Title: NUDC (Nuclear distribution protein C homolog), Canis lupus [F6V5M4]

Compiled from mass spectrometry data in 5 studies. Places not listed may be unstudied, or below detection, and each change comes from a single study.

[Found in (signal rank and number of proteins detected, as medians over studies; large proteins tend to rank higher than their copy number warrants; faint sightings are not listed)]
  SI-6 cells (Canis lupus familiaris with Influenza A virus)  no. 580 of 1300 (1 study)
  MDCK cells (Canis lupus familiaris with Influenza A virus)  no. 640 of 1300 (1 study)
  endothelial colony-forming cells  no. 1700 of 7200 (1 study)
  mammary tumor  no. 1400 of 2000 (1 study)

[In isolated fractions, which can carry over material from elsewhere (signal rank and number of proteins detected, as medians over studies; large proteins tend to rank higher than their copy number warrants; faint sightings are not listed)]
  dog uterine stromal cells, extracellular vesicles  no. 350 of 2200 (1 study)

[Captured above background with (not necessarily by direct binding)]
  streptavidin pull-downs from canine MDCK cells stably expressing OSBP-TurboID-HA vs streptavidin pull-downs from wild-type canine MDCK cells without TurboID; OSBP-TurboID vs wild-type cells without TurboID: 11-fold (n=3)